Memo1, Protein MEMO1 in Mus musculus [Q91VH6] (entries 1 to 175 of 350)

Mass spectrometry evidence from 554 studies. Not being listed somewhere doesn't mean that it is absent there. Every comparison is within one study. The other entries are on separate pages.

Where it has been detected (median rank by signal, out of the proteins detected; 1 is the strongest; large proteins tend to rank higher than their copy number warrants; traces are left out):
- small cell lung cancer cells | no. 710 of 5700 (1 study)
- lens fiber cells | no. 530 of 2300 (1 study)
- pericytes | no. 790 of 5000 (1 study)
- tenocytes | no. 910 of 6200 (1 study)
- iKras PDAC cells | no. 870 of 5100 (1 study)
- tear fluid | no. 440 of 1100 (1 study)
- bone marrow | no. 1200 of 7600 (2 studies, 1100 to 1200)
- soleus muscle | no. 960 of 4800 (5 studies, 670 to 1700)
- IMG microglial cells | no. 1300 of 7700 (2 studies, 1200 to 1300)
- CLU177 cells | no. 940 of 4100 (1 study)
- Pfa1 cells | no. 960 of 4100 (1 study)
- MPC3 cells | no. 760 of 2500 (1 study)
- lens | no. 870 of 3100 (2 studies, 630 to 1100)
- LM3 cells | no. 1200 of 5800 (1 study)
- C2C12 cells | no. 1400 of 7200 (1 study)
- right ventricle | no. 1100 of 4900 (3 studies, 1100 to 1300)
- left ventricle | no. 1100 of 4800 (5 studies, 1000 to 1700)
- podocytes | no. 1400 of 7400 (1 study)
- quadriceps muscle | no. 1100 of 4200 (2 studies, 730 to 1400)
- rectus femoris muscle | no. 870 of 2700 (1 study)
- reprogrammed hepatocytes | no. 1000 of 3800 (1 study)
- BV-2 cells | no. 1300 of 6100 (4 studies, 1200 to 1800)
- bone marrow inflammatory monocytes | no. 1400 of 6700 (1 study)
- preCFU-E bone marrow progenitors | no. 1100 of 4400 (1 study)
- posterior presomitic mesoderm | no. 1500 of 7400 (1 study)
- NCU10K cells | no. 1000 of 3600 (1 study)
- anterior presomitic mesoderm | no. 1500 of 7500 (1 study)
- forearm bone | no. 1400 of 6400 (1 study)
- primary myoblasts | no. 1300 of 5000 (2 studies, 860 to 1700)
- BMA3.1A7 cells | no. 1300 of 5500 (1 study)
- CD8+ T cells | no. 1400 of 6500 (14 studies, middle half 1200 to 1900)
- spinal cord stem cell cultures | no. 1600 of 7700 (1 study)
- paw skin | no. 1500 of 6900 (2 studies, 1400 to 1500)
- blood progenitor cells | no. 1600 of 8300 (1 study)
- C2C12 myoblasts | no. 740 of 1700 (1 study)
- bEnd.3 cells | no. 1300 of 5300 (2 studies, 960 to 1700)
- adipose tissue | no. 1500 of 6500 (1 study)
- skin | no. 1300 of 5100 (2 studies, 1200 to 1400)
- saliva | no. 970 of 2700 (1 study)
- spinal cord neural stem cells | no. 1400 of 5400 (1 study)
- somites | no. 1600 of 7500 (1 study)
- NIH-3T3 cells | no. 1300 of 4600 (8 studies, middle half 1100 to 1500)
- femur | no. 1500 of 6200 (1 study)
- hepatoma cells | no. 1800 of 8600 (1 study)
- T-cell blasts | no. 1200 of 4100 (1 study)
- renal proximal tubule cells | no. 870 of 2000 (1 study)
- neuroblastoma tumor | no. 1800 of 8200 (2 studies, 1300 to 2200)
- left atrium | no. 1400 of 5300 (2 studies, 970 to 1900)
- lung adenocarcinoma cells | no. 1400 of 5500 (1 study)
- reticulocytes | no. 870 of 2000 (1 study)
- gastrocnemius muscle | no. 1200 of 3400 (5 studies, 770 to 1300)
- calvarial osteoblasts | no. 1400 of 4800 (1 study)
- TtT/GF cells | no. 880 of 2000 (1 study)
- pelvis | no. 1600 of 6100 (1 study)
- cardiomyocytes | no. 1300 of 3900 (2 studies)
- heart infarct border zone | no. 1100 of 2900 (1 study)
- rod photoreceptors | no. 660 of 1100 (1 study)
- pancreatic cancer cells | no. 1700 of 7100 (1 study)
- right atrium | no. 1500 of 5500 (2 studies, 1000 to 2000)
- AML12 cells | no. 1300 of 4100 (3 studies, 960 to 1400)
- tibialis anterior muscle | no. 910 of 2000 (3 studies, 720 to 1400)
- round spermatids | no. 1600 of 6100 (2 studies)
- lineage-negative bone marrow cells | no. 1300 of 4000 (1 study)
- blood plasma | no. 1000 of 2400 (1 study)
- activated splenocytes | no. 1500 of 5000 (1 study)
- Pfa1 embryonic fibroblasts | no. 920 of 1900 (1 study)
- MEF cells | no. 1500 of 5100 (1 study)
- bone marrow-derived macrophages | no. 1700 of 6100 (9 studies, middle half 1400 to 2100)
- lung tumor-derived cells | no. 910 of 1800 (1 study)
- lung fibroblasts | no. 1800 of 7100 (1 study)
- CD4+ T cells | no. 1800 of 7100 (7 studies, 1100 to 2800)
- cytotoxic T cells | no. 1800 of 6600 (5 studies, 1500 to 1900)
- cone photoreceptors | no. 730 of 1100 (1 study)
- colon (Mus musculus with Citrobacter rodentium) | no. 1500 of 4700 (1 study)
- retina | no. 1500 of 4500 (10 studies, middle half 1300 to 1800)
- hippocampal neurons | no. 1900 of 7300 (2 studies, 1100 to 2600)
- retinal progenitor cells | no. 1500 of 4700 (1 study)
- cerebrospinal fluid | no. 1100 of 2400 (2 studies, 480 to 1700)
- cortex | no. 1800 of 6700 (1 study)
- CT26 cells | no. 1000 of 2100 (1 study)
- Ba/F3 cells | no. 1600 of 4900 (3 studies, 1000 to 1900)
- embryonic fibroblasts | no. 1600 of 5000 (25 studies, middle half 1300 to 2000)
- heart | no. 1400 of 4100 (26 studies, middle half 1200 to 1800)
- stomach | no. 2000 of 7700 (3 studies, 1700 to 2700)
- Hoxb8 progenitor cells | no. 1600 of 4800 (1 study)
- hematopoietic progenitor cells | no. 1800 of 6600 (1 study)
- E0771 cells | no. 1800 of 6000 (1 study)
- Hoxb8-derived macrophages | no. 1600 of 5100 (2 studies, 1400 to 1900)
- nucleus pulposus | no. 1500 of 4300 (1 study)
- natural killer cells | no. 1600 of 4600 (2 studies, 1100 to 2100)
- Neuro-2a cells | no. 1700 of 5200 (4 studies, 1300 to 1900)
- osteoclasts | no. 1400 of 3400 (1 study)
- cultured microglia | no. 2000 of 7000 (1 study)
- RAW264.7 cells | no. 1700 of 5300 (3 studies, 1700 to 1900)
- large intestine | no. 2000 of 7300 (1 study)
- lymph node fibroblastic reticular cells | no. 1200 of 2800 (1 study)
- gonadal adipose tissue | no. 1900 of 6400 (1 study)
- skeletal muscle | no. 1500 of 3700 (10 studies, middle half 1400 to 1700)
- neural progenitor cells | no. 1600 of 4600 (2 studies, 1200 to 2100)
- brown adipose tissue | no. 1600 of 4600 (9 studies, middle half 1500 to 1900)
- bone marrow pro/pre-B cells | no. 1600 of 4200 (1 study)
- triceps brachii muscle | no. 1100 of 2000 (1 study)
- liver | no. 1700 of 5100 (76 studies, middle half 1500 to 2100)
- C2C12 myotubes | no. 1500 of 3700 (4 studies, 450 to 2000)
- Hepa 1-6 cells | no. 1900 of 6100 (2 studies, 1800 to 2000)
- immortalized macrophages | no. 1400 of 3400 (2 studies, 1200 to 1700)
- J774A.1 cells | no. 1900 of 5900 (1 study)
- thoracic aorta | no. 2200 of 7900 (1 study)
- preMegE bone marrow progenitors | no. 1600 of 4200 (1 study)
- macrophages | no. 1900 of 5500 (2 studies, 1800 to 1900)
- T cells | no. 2000 of 6100 (3 studies, 1600 to 2300)
- testis | no. 1900 of 5900 (7 studies, 950 to 3700)
- immortalized bone marrow-derived macrophages | no. 1700 of 4400 (5 studies, 660 to 2300)
- subcutaneous adipose tissue | no. 2400 of 8700 (1 study)
- LLC cells | no. 1900 of 5500 (1 study)
- neural stem cells | no. 1600 of 4000 (3 studies, 1400 to 3900)
- jejunum | no. 1900 of 5400 (3 studies, 1800 to 2300)
- bone marrow-derived macrophages (Mus musculus with Mycobacterium avium) | no. 1200 of 2100 (1 study)
- pancreas | no. 2100 of 7000 (3 studies, 1700 to 2600)
- MH22a cells | no. 2100 of 6300 (1 study)
- glomeruli | no. 2600 of 9700 (1 study)
- visceral adipose tissue | no. 2400 of 8700 (1 study)
- cecum | no. 1700 of 4200 (1 study)
- epididymal white adipose tissue | no. 1800 of 4800 (5 studies, 520 to 2800)
- spleen | no. 2100 of 6600 (11 studies, middle half 1100 to 2900)
- activated B cells | no. 2300 of 7800 (2 studies)
- neural retina | no. 2100 of 6200 (2 studies, 1600 to 2500)
- Th2 cells | no. 2200 of 7200 (2 studies, 1800 to 2700)
- blood basophils | no. 1600 of 3700 (1 study)
- spermatogonia | no. 2300 of 7300 (1 study)
- gonadal white adipocytes | no. 2300 of 7600 (1 study)
- ovary | no. 2200 of 6900 (2 studies, 2000 to 2400)
- proximal colon | no. 2100 of 5900 (1 study)
- head | no. 2100 of 5800 (1 study)
- tail tendon | no. 1300 of 2300 (1 study)
- distal colon | no. 2100 of 6000 (1 study)
- spleen T cells | no. 1600 of 3300 (1 study)
- kidney medullary cells | no. 1800 of 4200 (1 study)
- RAW264.7 cells (Mus musculus with Streptococcus suis) | no. 1400 of 2800 (1 study)
- lung tumor | no. 2000 of 5500 (1 study)
- fibroblasts | no. 2200 of 6400 (2 studies, 2100 to 2300)
- thymus | no. 2400 of 7800 (3 studies, 1500 to 3800)
- heart left ventricle | no. 1600 of 3500 (4 studies, 690 to 2500)
- muscle | no. 1600 of 3500 (2 studies, 1500 to 1800)
- lung | no. 2200 of 6300 (15 studies, middle half 2000 to 2700)
- granulosa cells | no. 1600 of 3200 (1 study)
- colon | no. 1900 of 4400 (8 studies, middle half 1800 to 2400)
- AML cells | no. 2100 of 5600 (1 study)
- neocortex | no. 2000 of 5100 (1 study)
- activated CD4+ T cells | no. 1900 of 4600 (2 studies, 1400 to 2400)
- pre-B cells | no. 1500 of 3000 (2 studies, 1500 to 1600)
- MutuDC cells | no. 2300 of 6400 (1 study)
- embryo | no. 2100 of 5700 (1 study)
- Hoxb8-FL cells | no. 1500 of 2600 (1 study)
- B cells | no. 2300 of 6800 (2 studies, 1300 to 3400)
- calvaria | no. 1900 of 4600 (1 study)
- mammary tumor cells | no. 1500 of 2800 (2 studies, 1300 to 1700)
- pancreatic islets | no. 2400 of 7200 (4 studies, 2100 to 3200)
- forepaw | no. 1700 of 3500 (1 study)
- subcutaneous white adipose tissue | no. 2300 of 6100 (3 studies, 2200 to 2500)
- preosteoclasts | no. 2200 of 5600 (1 study)
- muscle satellite cells | no. 1500 of 2700 (1 study)
- back skin | no. 1800 of 3600 (1 study)
- B16 cells | no. 2200 of 5600 (1 study)
- olfactory bulb | no. 2000 of 4800 (2 studies, 1600 to 2500)
- cardiac endothelial cells | no. 1400 of 2100 (1 study)
- intestinal crypts | no. 1900 of 4100 (1 study)
- spinal cord macrophages | no. 2700 of 8400 (1 study)
- primary hepatocytes | no. 2100 of 4900 (2 studies, 1500 to 2700)
- intestinal organoids | no. 2200 of 5300 (2 studies)
- pancreatic epithelial cells | no. 2200 of 5400 (1 study)
- bone marrow neutrophils | no. 2000 of 4100 (2 studies, 1700 to 2300)
- muscle stem cells | no. 2400 of 5900 (2 studies, 1800 to 2900)
- γδT17 cells | no. 2400 of 6100 (1 study)
- kidney | no. 2200 of 5200 (19 studies, middle half 1800 to 2500)